Equus caballus GGCX, Vitamin K-dependent gamma-carboxylase

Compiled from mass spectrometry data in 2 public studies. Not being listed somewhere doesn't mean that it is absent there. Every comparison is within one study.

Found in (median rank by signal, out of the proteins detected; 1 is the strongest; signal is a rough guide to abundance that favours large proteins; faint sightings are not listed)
- articular cartilage	rank 960 of 3000 (1 study)
- deep digital flexor tendon	rank 1800 of 3900 (1 study)
- superficial digital flexor tendon	rank 2100 of 4600 (1 study)
- common digital extensor tendon	rank 2100 of 3800 (1 study)